# gst Glutathione S-transferase, Yersinia pestis [A0A3N4B323]

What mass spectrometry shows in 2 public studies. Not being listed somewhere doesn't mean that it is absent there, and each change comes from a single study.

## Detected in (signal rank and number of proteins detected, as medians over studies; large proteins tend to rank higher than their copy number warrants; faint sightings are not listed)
cultured cells — no. 220 of 1600 (1 study)
flea proventriculus (Yersinia pestis with Xenopsylla cheopis) — no. 240 of 1300 (1 study)

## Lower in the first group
Yersinia pestis KIM10+ grown in LB broth at 37 °C to mid-exponential phase | hdfR deletion vs wild type, grown at 37 °C | 1.8-fold (n=5)